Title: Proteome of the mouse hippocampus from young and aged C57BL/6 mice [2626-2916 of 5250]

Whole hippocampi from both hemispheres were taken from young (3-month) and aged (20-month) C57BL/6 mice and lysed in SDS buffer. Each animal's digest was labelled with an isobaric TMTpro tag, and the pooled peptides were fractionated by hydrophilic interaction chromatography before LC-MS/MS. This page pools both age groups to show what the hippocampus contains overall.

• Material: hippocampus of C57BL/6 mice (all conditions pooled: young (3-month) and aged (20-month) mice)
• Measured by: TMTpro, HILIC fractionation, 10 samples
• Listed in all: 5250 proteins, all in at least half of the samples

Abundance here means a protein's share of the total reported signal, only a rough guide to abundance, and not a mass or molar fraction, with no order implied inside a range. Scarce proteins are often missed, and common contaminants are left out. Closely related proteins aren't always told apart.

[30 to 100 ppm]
• Aarsd1
• Abhd14b
• Actr10
• Adam10
• Adcy1
• Adgrb2
• Akt2
• Alg2
• Anapc1
• Ap3s1
• Apc
• Apod
• Araf
• Arhgef18
• Arl8a
• Armc6
• Arpc1b
• Arxes2/Arxes1
• Atp11a
• Bag1
• Bcam
• Bcat1
• Bcat2
• Bsdc1
• C2cd4c
• Ca1
• Cacng3
• Cast
• Cbarp
• Cbl
• Ccdc22
• Ccny
• Cdh8
• Cert1
• Chmp1a
• Chmp2a
• Chmp2b
• Chmp3
• Chtop
• Cisd1
• Cisd3
• Clpx
• Cmpk2
• Col4a2
• Col6a3
• Coq6
• Cox6a1
• Cpt1c
• Cryzl1
• Cspg5
• Custos
• Cyth3
• Dars2
• Dcaf7
• Dcaf8
• Dgkd
• Dhodh
• Dhrs1
• Dhrs4
• Dhrs7b
• Dhx29
• Dhx36
• Dmwd
• Dpp8
• Dzank1
• Ehd4
• Eif2b3
• Eif2b5
• Emc8
• Enpp6
• Ephb2
• Eri3
• Ermp1
• Evl
• Faim2
• Fam98b
• Fau
• Fis1
• Fn3k
• Fryl
• Fyn
• Gabra4
• Galnt16
• Gga3
• Gipc1
• Golga2
• GOLGA7B
• Gprc5b
• Gramd1b
• Grid1
• Gsk3a
• Hace1
• Hcn2
• Hdac11
• Hdac5
• Hdac6
• Herc4
• Hmbs
• Hmgn2
• Hook1
• Hsd17b8
• Ighm
• Igsf21
• Inpp5a
• Ipo4
• Isyna1
• Itch
• Jakmip1
• Kcnj10
• Kcnn2/Kcnn3/Kcnn1
• Kidins220
• Kifap3
• Lactb2
• Lama1
• Lemd3
• Lgalsl
• Lims1
• Lin7a
• Lrrc8a
• Lsm12
• Lyrm4
• Lyst
• Maea
• Maged1
• Magoh/Magohb
• Map9
• Mapk8
• Mblac2
• Mbnl2
• Mcf2l
• Mecr
• Mff
• Micos13
• Mindy2
• Mios
• Mlip
• Mrpl1
• Mrpl37
• Mta1
• Mtfr1l
• Mtmr7
• Mtmr9
• Mtx2
• Mvp
• Naa35
• Nap1l1
• Ncln
• Ndufb5
• Ndufb7
• Ndufs5
• Necap2
• Nif3l1
• Nos1ap
• Nqo1
• Nqo2
• Nt5c2
• Nudcd2
• Nup153
• Opalin
• Osbp2
• Oscp1
• Otud7a
• Pbdc1
• Pcdh19
• Pcdhgc5
• Pdlim1
• Pdp1
• Pdzd8
• Pex19
• Pgm3
• Phpt1
• Pigk
• Pin1
• Plcd1
• Pld3
• Pnma8b
• Poldip2
• Polr2a
• Polr2b
• Ppig
• Ppp1r11
• Ppp1r12c
• Ppp2r2d
• Prkab2
• Prkcz
• Prmt8
• Prr36
• Prrt3
• Prune1
• Psmd14
• Ptcd3
• Ptma
• Rab15
• Rab33a
• Rab4a
• Rab4b
• Rab5a
• Rab8a
• Rasal2
• Rbbp9
• Rbm26
• Rcn1
• Rdh14
• Reep1
• Rhot1
• Ripor1
• Rnf123
• Rock1
• Rp2
• Rpa1
• Rpl14
• Rpl18a
• Rps12
• Rps23
• Rps5
• Rsu1
• Rtf1
• Sap18
• Sarm1
• Sash1
• Sco1
• Sec16a
• Sema4a
• Sema4d
• Slc14a1
• Slc25a1
• Slc27a1
• Slc2a3
• Slc30a9
• Slc39a6
• Slc4a2
• Slc9a6
• Slc9a7
• Slit1
• Slitrk5
• Snrk
• Snrpd2
• Speg
• Srpra
• Stk39
• Stmn2
• Stt3b
• Stx4
• Sult4a1
• Sumo2
• Synm
• Tbc1d9b
• Tbce
• Tbcel
• Thumpd1
• Timm8a1/Timm8a2
• Tkfc
• Tm9sf4
• Tmed2
• Tmed4
• Tmed8
• Tmem43
• Tmod1
• Tnpo3
• Tomm40l
• Tpm1
• Trappc11
• Trappc4
• Trip12
• Trpm3
• Ttc1
• Ttc39c
• Tuba8
• Uqcrq
• Usp39
• Vat1
• Vps13d
• Vps18
• Vps33a
• Vps36
• Vps41
• Vps8
• Vta1
• Vti1a
• Washc4
• Wbp11
• Wdr26
• Wdr45
• Wdr82
• Wipf2
• Xrn2
• Ybx1
• Zc3h7b
• Zeb2
• Zmat2
• Znf326